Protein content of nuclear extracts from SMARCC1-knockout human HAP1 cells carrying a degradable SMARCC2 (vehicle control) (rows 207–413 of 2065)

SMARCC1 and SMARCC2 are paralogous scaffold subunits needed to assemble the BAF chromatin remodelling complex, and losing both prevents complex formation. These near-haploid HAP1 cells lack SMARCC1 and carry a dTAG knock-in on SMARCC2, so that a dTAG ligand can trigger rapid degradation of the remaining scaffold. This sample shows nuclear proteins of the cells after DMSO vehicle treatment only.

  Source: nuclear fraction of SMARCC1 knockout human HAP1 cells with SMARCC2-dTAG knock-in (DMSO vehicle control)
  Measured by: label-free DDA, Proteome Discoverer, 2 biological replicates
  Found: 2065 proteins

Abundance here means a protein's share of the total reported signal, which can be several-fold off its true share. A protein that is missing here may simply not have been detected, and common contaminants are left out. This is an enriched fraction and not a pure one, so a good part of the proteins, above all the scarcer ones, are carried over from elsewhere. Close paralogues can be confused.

207. Serine/arginine-rich splicing factor 6 (SRSF6) — 890 ppm, usual location: nucleus
208. Myosin light polypeptide 6 (MYL6) — 880 ppm
209. Large ribosomal subunit protein uL1 (RPL10A) — 880 ppm, usual location: cytoplasm
210. Splicing factor U2AF 65 kDa subunit (U2AF2) — 880 ppm, usual location: nucleus
211. Large ribosomal subunit protein uL23 (RPL23A) — 880 ppm, usual location: cytoplasm and nucleus
212. Exosome complex component 10 (EXOSC10) — 870 ppm, usual location: cytoplasm and nucleus
213. CLIP-associating protein 1 (CLASP1) — 870 ppm, usual location: cytoplasm and cytoskeleton
214. Replication factor C subunit 1 (RFC1) — 870 ppm, usual location: nucleus
215. Host cell factor 1 (HCFC1) — 870 ppm, usual location: cytoplasm and nucleus
216. Large ribosomal subunit protein eL6 (RPL6) — 860 ppm, usual location: cytoplasm and cytosol
217. Ankycorbin (RAI14) — 860 ppm, usual location: cytoplasm and cytoskeleton
218. Transitional endoplasmic reticulum ATPase (VCP) — 860 ppm, usual location: cytoplasm and cytosol
219. Parafibromin (CDC73) — 860 ppm, usual location: nucleus
220. Transcription factor A, mitochondrial (TFAM) — 850 ppm, usual location: mitochondrion
221. Structural maintenance of chromosomes protein 3 (SMC3) — 850 ppm, usual location: nucleus and chromosome
222. Serine/threonine-protein kinase VRK1 (VRK1) — 840 ppm, usual location: nucleus and cytoplasm
223. DNA ligase 3 (LIG3) — 840 ppm, usual location: mitochondrion and nucleus
224. Apoptosis-inducing factor 1, mitochondrial (AIFM1) — 840 ppm, usual location: mitochondrion and cytoplasm
225. Large ribosomal subunit protein uL2 (RPL8) — 830 ppm, usual location: cytoplasm
226. GTP-binding protein 4 (GTPBP4) — 830 ppm, usual location: nucleus and nucleolus
227. Exosome RNA helicase MTR4 (MTREX) — 820 ppm, usual location: nucleus and nucleoplasm
228. RuvB-like 2 (RUVBL2) — 810 ppm, usual location: nucleus and nucleoplasm
229. Cytoskeleton-associated protein 4 (CKAP4) — 810 ppm, usual location: endoplasmic reticulum and cell membrane
230. U4/U6 small nuclear ribonucleoprotein Prp3 (PRPF3) — 810 ppm, usual location: nucleus
231. Targeting protein for Xklp2 (TPX2) — 810 ppm, usual location: nucleus and cytoplasm
232. THO complex subunit 2 (THOC2) — 800 ppm, usual location: nucleus and cytoplasm
233. RNA-binding protein 12B (RBM12B) — 800 ppm
234. Midasin (MDN1) — 800 ppm, usual location: nucleus and nucleolus
235. Small ribosomal subunit protein uS3 (RPS3) — 800 ppm, usual location: cytoplasm and nucleus
236. Protein phosphatase 1 regulatory subunit 12A (PPP1R12A) — 800 ppm, usual location: cytoplasm and cytoskeleton
237. ATP synthase peripheral stalk subunit b, mitochondrial (ATP5PB) — 790 ppm, usual location: mitochondrion
238. Replication factor C subunit 2 (RFC2) — 790 ppm, usual location: nucleus
239. Plastin-3 (PLS3) — 780 ppm, usual location: cytoplasm
240. Serine hydroxymethyltransferase, mitochondrial (SHMT2) — 770 ppm, usual location: mitochondrion and cytoplasm
241. Microtubule-associated protein RP/EB family member 1 (MAPRE1) — 770 ppm, usual location: cytoplasm and cytoskeleton
242. Far upstream element-binding protein 2 (KHSRP) — 760 ppm, usual location: nucleus and cytoplasm
243. Myristoylated alanine-rich C-kinase substrate (MARCKS) — 760 ppm, usual location: cell membrane and cytoplasm
244. LIM domain only protein 7 (LMO7) — 760 ppm
245. Pyruvate dehydrogenase E1 component subunit alpha, somatic form, mitochondrial (PDHA1) — 760 ppm, usual location: mitochondrion
246. ATP synthase F(1) complex subunit gamma, mitochondrial (ATP5F1C) — 760 ppm, usual location: mitochondrion
247. U1 small nuclear ribonucleoprotein C (SNRPC) — 740 ppm, usual location: nucleus
248. Large ribosomal subunit protein eL22 (RPL22) — 740 ppm, usual location: cytoplasm
249. Serine/arginine repetitive matrix protein 1 (SRRM1) — 730 ppm, usual location: nucleus
250. Mitotic checkpoint protein BUB3 (BUB3) — 730 ppm, usual location: nucleus and chromosome
251. Eukaryotic translation initiation factor 2 subunit 1 (EIF2S1) — 730 ppm, usual location: cytoplasm and stress granule
252. Serine/arginine-rich splicing factor 2 (SRSF2) — 730 ppm, usual location: nucleus and nucleoplasm
253. DNA replication licensing factor MCM2 (MCM2) — 720 ppm, usual location: nucleus and chromosome
254. Heterogeneous nuclear ribonucleoprotein U-like protein 1 (HNRNPUL1) — 720 ppm, usual location: nucleus
255. DNA-directed RNA polymerase I subunit RPA1 (POLR1A) — 720 ppm, usual location: nucleus and nucleolus
256. DNA replication licensing factor MCM6 (MCM6) — 720 ppm, usual location: nucleus and chromosome
257. DNA replication licensing factor MCM7 (MCM7) — 720 ppm, usual location: nucleus and chromosome
258. Insulin-like growth factor 2 mRNA-binding protein 1 (IGF2BP1) — 720 ppm, usual location: nucleus and cytoplasm
259. ATP-dependent RNA helicase DDX50 (DDX50) — 710 ppm, usual location: nucleus and nucleolus
260. Small ribosomal subunit protein uS11 (RPS14) — 710 ppm, usual location: cytoplasm and nucleus
261. Double-stranded RNA-specific adenosine deaminase (ADAR) — 710 ppm, usual location: cytoplasm and nucleus
262. Polyadenylate-binding protein 1 (PABPC1) — 700 ppm, usual location: cytoplasm and stress granule
263. Cell division cycle and apoptosis regulator protein 1 (CCAR1) — 700 ppm, usual location: cytoplasm and perinuclear region
264. Heat shock protein HSP 90-beta (HSP90AB1) — 700 ppm, usual location: cytoplasm and melanosome
265. Small nuclear ribonucleoprotein F (SNRPF) — 700 ppm, usual location: cytoplasm and cytosol
266. Serine/arginine-rich splicing factor 5 (SRSF5) — 700 ppm, usual location: nucleus
267. Flap endonuclease 1 (FEN1) — 700 ppm, usual location: nucleus and nucleolus
268. DNA replication licensing factor MCM5 (MCM5) — 690 ppm, usual location: nucleus and chromosome
269. Protein cholesin (CHLSN) — 690 ppm, usual location: secreted
270. Large ribosomal subunit protein eL15 (RPL15) — 690 ppm, usual location: cytoplasm
271. Protein Red (IK) — 680 ppm, usual location: nucleus and nucleoplasm
272. U4/U6 small nuclear ribonucleoprotein Prp4 (PRPF4) — 670 ppm, usual location: nucleus
273. ATP synthase peripheral stalk subunit d, mitochondrial (ATP5PD) — 670 ppm, usual location: mitochondrion
274. Calcium homeostasis endoplasmic reticulum protein (CHERP) — 670 ppm, usual location: cytoplasm and perinuclear region
275. Cyclin-dependent kinase 1 (CDK1) — 670 ppm, usual location: nucleus and cytoplasm
276. Myosin regulatory light chain 12B (MYL12B) — 670 ppm
277. Probable ATP-dependent RNA helicase DDX41 (DDX41) — 660 ppm, usual location: nucleus and cytoplasm
278. High mobility group protein B3 (HMGB3) — 660 ppm, usual location: nucleus and chromosome
279. Calmodulin-3 (CALM3) — 660 ppm, usual location: cytoplasm and cytoskeleton
280. DNA replication licensing factor MCM3 (MCM3) — 660 ppm, usual location: nucleus and chromosome
281. Small ribosomal subunit protein uS13 (RPS18) — 660 ppm, usual location: cytoplasm
282. WW domain-binding protein 11 (WBP11) — 660 ppm, usual location: nucleus and cytoplasm
283. ATP-dependent DNA helicase DDX31 (DDX31) — 650 ppm, usual location: nucleus and nucleolus
284. Cytokine-like nuclear factor N-PAC (GLYR1) — 650 ppm, usual location: nucleus and chromosome
285. Phosphoglycerate kinase 1 (PGK1) — 650 ppm, usual location: cytoplasm and cytosol
286. Poly(U)-binding-splicing factor PUF60 (PUF60) — 650 ppm, usual location: nucleus
287. LIM domain and actin-binding protein 1 (LIMA1) — 650 ppm, usual location: cytoplasm and cell junction
288. Large ribosomal subunit protein uL10 (RPLP0) — 650 ppm, usual location: nucleus and cytoplasm
289. Echinoderm microtubule-associated protein-like 4 (EML4) — 650 ppm, usual location: cytoplasm and cytoskeleton
290. Nucleolar complex protein 2 homolog (NOC2L) — 650 ppm, usual location: nucleus and nucleoplasm
291. Splicing factor 3A subunit 3 (SF3A3) — 650 ppm, usual location: nucleus
292. Far upstream element-binding protein 3 (FUBP3) — 650 ppm, usual location: nucleus
293. Probable ATP-dependent RNA helicase DDX47 (DDX47) — 640 ppm, usual location: nucleus and nucleolus
294. Spectrin beta chain, non-erythrocytic 2 (SPTBN2) — 640 ppm, usual location: cytoplasm and cytoskeleton
295. DNA replication licensing factor MCM4 (MCM4) — 630 ppm, usual location: nucleus and chromosome
296. Large ribosomal subunit protein eL13 (RPL13) — 630 ppm, usual location: cytoplasm
297. DNA repair protein RAD50 (RAD50) — 630 ppm, usual location: nucleus and chromosome
298. Paraspeckle component 1 (PSPC1) — 630 ppm, usual location: nucleus and nucleolus
299. Lysine-rich nucleolar protein 1 (KNOP1) — 630 ppm, usual location: nucleus and nucleolus
300. Protein mago nashi homolog (MAGOH) — 620 ppm, usual location: nucleus and cytoplasm
301. Cleavage and polyadenylation specificity factor subunit 1 (CPSF1) — 620 ppm, usual location: nucleus and nucleoplasm
302. High mobility group nucleosome-binding domain-containing protein 5 (HMGN5) — 620 ppm, usual location: nucleus
303. Importin subunit beta-1 (KPNB1) — 620 ppm, usual location: cytoplasm and nucleus
304. Large ribosomal subunit protein eL30 (RPL30) — 620 ppm, usual location: cytoplasm
305. Small ribosomal subunit protein eS4, X isoform (RPS4X) — 620 ppm, usual location: cytoplasm and nucleus
306. Zinc finger CCCH domain-containing protein 18 (ZC3H18) — 620 ppm, usual location: nucleus
307. WD repeat-containing protein 18 (WDR18) — 620 ppm, usual location: nucleus and nucleolus
308. Structural maintenance of chromosomes protein 2 (SMC2) — 610 ppm, usual location: nucleus and cytoplasm
309. Small nuclear ribonucleoprotein G (SNRPG) — 610 ppm, usual location: cytoplasm and cytosol
310. Transcription elongation factor SPT6 (SUPT6H) — 610 ppm, usual location: nucleus
311. Myelin expression factor 2 (MYEF2) — 600 ppm, usual location: nucleus
312. Probable rRNA-processing protein EBP2 (EBNA1BP2) — 600 ppm, usual location: nucleus and nucleolus
313. RNA polymerase-associated protein CTR9 homolog (CTR9) — 600 ppm, usual location: nucleus
314. Tropomyosin alpha-3 chain (TPM3) — 590 ppm, usual location: cytoplasm and cytoskeleton
315. Heat shock 70 kDa protein 1B (HSPA1B) — 590 ppm, usual location: cytoplasm and cytoskeleton
316. Pleiotropic regulator 1 (PLRG1) — 590 ppm, usual location: nucleus
317. H/ACA ribonucleoprotein complex subunit 2 (NHP2) — 590 ppm, usual location: nucleus and nucleolus
318. RNA-binding protein 8A (RBM8A) — 580 ppm, usual location: nucleus and cytoplasm
319. Large ribosomal subunit protein uL5 (RPL11) — 580 ppm, usual location: nucleus and nucleolus
320. Large ribosomal subunit protein uL13 (RPL13A) — 580 ppm, usual location: cytoplasm
321. Large ribosomal subunit protein uL18 (RPL5) — 580 ppm, usual location: cytoplasm and nucleus
322. Proline-, glutamic acid- and leucine-rich protein 1 (PELP1) — 580 ppm, usual location: nucleus and nucleolus
323. SWI/SNF-related matrix-associated actin-dependent regulator of chromatin subfamily A member 1 (SMARCA1) — 580 ppm, usual location: nucleus and chromosome
324. Golgi apparatus protein 1 (GLG1) — 570 ppm, usual location: Golgi and cytoplasm
325. Cleavage stimulation factor subunit 3 (CSTF3) — 570 ppm, usual location: nucleus
326. TAR DNA-binding protein 43 (TARDBP) — 570 ppm, usual location: nucleus and cytoplasm
327. Signal recognition particle 14 kDa protein (SRP14) — 570 ppm, usual location: cytoplasm
328. SERPINE1 mRNA-binding protein 1 (SERBP1) — 570 ppm, usual location: cytoplasm and nucleus
329. Coronin-1B (CORO1B) — 570 ppm, usual location: cytoplasm and cytoskeleton
330. Eukaryotic translation initiation factor 2 subunit 3 (EIF2S3) — 560 ppm, usual location: cytoplasm and cytosol
331. T-complex protein 1 subunit zeta (CCT6A) — 560 ppm, usual location: cytoplasm
332. Polyadenylate-binding protein 2 (PABPN1) — 560 ppm, usual location: nucleus and cytoplasm
333. 14-3-3 protein epsilon (YWHAE) — 560 ppm, usual location: nucleus and cytoplasm
334. Eukaryotic initiation factor 4A-I (EIF4A1) — 560 ppm, usual location: cytoplasm and perinuclear region
335. Sarcoplasmic/endoplasmic reticulum calcium ATPase 2 (ATP2A2) — 550 ppm, usual location: endoplasmic reticulum and sarcoplasmic reticulum membrane
336. Kinesin-like protein KIF2A (KIF2A) — 550 ppm, usual location: cytoplasm and cytoskeleton
337. TP53-binding protein 1 (TP53BP1) — 550 ppm, usual location: nucleus and chromosome
338. Nucleolar protein 6 (NOL6) — 540 ppm, usual location: nucleus and nucleolus
339. Tubulin beta-4B chain (TUBB4B) — 540 ppm, usual location: cytoplasm and cytoskeleton
340. Ribosome biogenesis protein BRX1 homolog (BRIX1) — 540 ppm, usual location: nucleus and nucleolus
341. Nucleoplasmin-3 (NPM3) — 540 ppm, usual location: nucleus and nucleolus
342. Poly(rC)-binding protein 1 (PCBP1) — 540 ppm, usual location: nucleus and cytoplasm
343. Kinesin-like protein KIFC1 (KIFC1) — 540 ppm, usual location: nucleus and cytoplasm
344. Spliceosome RNA helicase DDX39B (DDX39B) — 540 ppm, usual location: nucleus and cytoplasm
345. Ribosome-binding protein 1 (RRBP1) — 530 ppm, usual location: endoplasmic reticulum
346. Trifunctional enzyme subunit beta, mitochondrial (HADHB) — 530 ppm, usual location: mitochondrion and endoplasmic reticulum
347. Splicing factor 45 (RBM17) — 530 ppm, usual location: nucleus
348. Spermatid perinuclear RNA-binding protein (STRBP) — 530 ppm, usual location: cytoplasm
349. Large ribosomal subunit protein eL20 (RPL18A) — 530 ppm, usual location: cytoplasm
350. E3 SUMO-protein ligase RanBP2 (RANBP2) — 520 ppm, usual location: nucleus and nuclear pore complex
351. Dolichyl-diphosphooligosaccharide--protein glycosyltransferase subunit 1 (RPN1) — 520 ppm, usual location: endoplasmic reticulum and melanosome
352. Replication factor C subunit 3 (RFC3) — 520 ppm, usual location: nucleus
353. Transcription factor SOX-2 (SOX2) — 520 ppm, usual location: nucleus and cytoplasm
354. F-actin-capping protein subunit beta (CAPZB) — 520 ppm, usual location: cytoplasm and cytoskeleton
355. Serine/threonine-protein kinase PLK1 (PLK1) — 510 ppm, usual location: nucleus and chromosome
356. Chromatin target of PRMT1 protein (CHTOP) — 510 ppm, usual location: nucleus and nucleolus
357. Small ribosomal subunit protein eS19 (RPS19) — 510 ppm, usual location: cytoplasm and nucleus
358. Symplekin (SYMPK) — 500 ppm, usual location: cytoplasm and cytoskeleton
359. Scaffold attachment factor B2 (SAFB2) — 500 ppm, usual location: cytoplasm and nucleus
360. Septin-7 (SEPTIN7) — 500 ppm, usual location: cytoplasm and chromosome
361. Paired amphipathic helix protein Sin3a (SIN3A) — 500 ppm, usual location: nucleus and nucleolus
362. Glypican-4 (GPC4) — 490 ppm, usual location: cell membrane and secreted
363. Splicing factor U2AF 35 kDa subunit (U2AF1) — 490 ppm, usual location: nucleus
364. RNA polymerase II-associated factor 1 homolog (PAF1) — 490 ppm, usual location: nucleus
365. H/ACA ribonucleoprotein complex subunit 1 (GAR1) — 490 ppm, usual location: nucleus and nucleolus
366. Activated RNA polymerase II transcriptional coactivator p15 (SUB1) — 490 ppm, usual location: nucleus
367. Kinesin-like protein KIF23 (KIF23) — 490 ppm, usual location: nucleus and cytoplasm
368. F-actin-capping protein subunit alpha-1 (CAPZA1) — 490 ppm, usual location: cytoplasm and cytoskeleton
369. Endoplasmic reticulum chaperone BiP (HSPA5) — 490 ppm, usual location: endoplasmic reticulum and melanosome
370. Small ribosomal subunit protein eS7 (RPS7) — 490 ppm, usual location: cytoplasm and cytoskeleton
371. Septin-2 (SEPTIN2) — 480 ppm, usual location: cytoplasm and cytoskeleton
372. Large ribosomal subunit protein uL22 (RPL17) — 480 ppm, usual location: cytoplasm
373. Dihydropyrimidinase-related protein 2 (DPYSL2) — 480 ppm, usual location: cytoplasm and cytosol
374. DNA-directed RNA polymerase I subunit RPA49 (POLR1E) — 470 ppm, usual location: nucleus and nucleolus
375. Chromodomain-helicase-DNA-binding protein 3 (CHD3) — 470 ppm, usual location: nucleus and pml body
376. Replication factor C subunit 5 (RFC5) — 470 ppm, usual location: nucleus
377. Centromere protein F (CENPF) — 460 ppm, usual location: cytoplasm and perinuclear region
378. Leucine zipper protein 1 (LUZP1) — 460 ppm, usual location: cytoplasm and cytoskeleton
379. Dihydrolipoyllysine-residue acetyltransferase component of pyruvate dehydrogenase complex, mitochondrial (DLAT) — 460 ppm, usual location: mitochondrion
380. U3 small nucleolar RNA-interacting protein 2 (RRP9) — 460 ppm, usual location: nucleus and nucleolus
381. Zinc finger CCCH domain-containing protein 11A (ZC3H11A) — 460 ppm, usual location: nucleus
382. Small ribosomal subunit protein uS9 (RPS16) — 460 ppm, usual location: cytoplasm and nucleus
383. Centrosomal protein of 170 kDa (CEP170) — 460 ppm, usual location: cytoplasm and cytoskeleton
384. Serine/threonine-protein kinase PRP4 homolog (PRP4K) — 460 ppm, usual location: nucleus and chromosome
385. Protein regulator of cytokinesis 1 (PRC1) — 460 ppm, usual location: nucleus and cytoplasm
386. Pre-mRNA-splicing regulator WTAP (WTAP) — 460 ppm, usual location: nucleus and nucleoplasm
387. Dedicator of cytokinesis protein 7 (DOCK7) — 460 ppm, usual location: cell projection and axon
388. Cyclin-dependent kinase 11B (CDK11B) — 460 ppm, usual location: cytoplasm and nucleus
389. Polypyrimidine tract-binding protein 2 (PTBP2) — 450 ppm, usual location: nucleus
390. Chromosome-associated kinesin KIF4A (KIF4A) — 450 ppm, usual location: nucleus and cytoplasm
391. Dihydrolipoyllysine-residue succinyltransferase component of 2-oxoglutarate dehydrogenase complex, mitochondrial (DLST) — 450 ppm, usual location: mitochondrion and nucleus
392. Transformer-2 protein homolog alpha (TRA2A) — 450 ppm, usual location: nucleus
393. Cytoskeleton-associated protein 5 (CKAP5) — 450 ppm, usual location: cytoplasm and cytoskeleton
394. General transcription factor 3C polypeptide 1 (GTF3C1) — 450 ppm, usual location: nucleus
395. RuvB-like 1 (RUVBL1) — 450 ppm, usual location: nucleus and nucleoplasm
396. SRA stem-loop-interacting RNA-binding protein, mitochondrial (SLIRP) — 440 ppm, usual location: mitochondrion and nucleus
397. Transcription intermediary factor 1-beta (TRIM28) — 430 ppm, usual location: nucleus
398. DNA repair nuclease/redox regulator APEX1 (APEX1) — 430 ppm, usual location: nucleus and nucleolus
399. Splicing factor 1 (SF1) — 430 ppm, usual location: nucleus
400. Heterogeneous nuclear ribonucleoprotein F (HNRNPF) — 430 ppm, usual location: nucleus and nucleoplasm
401. Ribosome biogenesis regulatory protein homolog (RRS1) — 430 ppm, usual location: nucleus and nucleolus
402. Small ribosomal subunit protein RACK1 (RACK1) — 420 ppm, usual location: cell membrane and cytoplasm
403. Single-stranded DNA-binding protein, mitochondrial (SSBP1) — 420 ppm, usual location: mitochondrion
404. Cleavage stimulation factor subunit 1 (CSTF1) — 420 ppm, usual location: nucleus
405. Protein IWS1 homolog (IWS1) — 420 ppm, usual location: nucleus
406. Kinectin (KTN1) — 420 ppm, usual location: endoplasmic reticulum
407. Non-histone chromosomal protein HMG-14 (HMGN1) — 420 ppm, usual location: nucleus and cytoplasm
408. pre-mRNA 3' end processing protein WDR33 (WDR33) — 420 ppm, usual location: nucleus
409. Large ribosomal subunit protein eL34 (RPL34) — 410 ppm, usual location: cytoplasm and cytosol
410. Cytospin-A (SPECC1L) — 410 ppm, usual location: cytoplasm and cytoskeleton
411. Large ribosomal subunit protein eL33 (RPL35A) — 410 ppm, usual location: cytoplasm
412. Small ribosomal subunit protein eS8 (RPS8) — 410 ppm, usual location: cytoplasm and membrane
413. Amino acid transporter heavy chain SLC3A2 (SLC3A2) — 410 ppm, usual location: apical cell membrane and cell membrane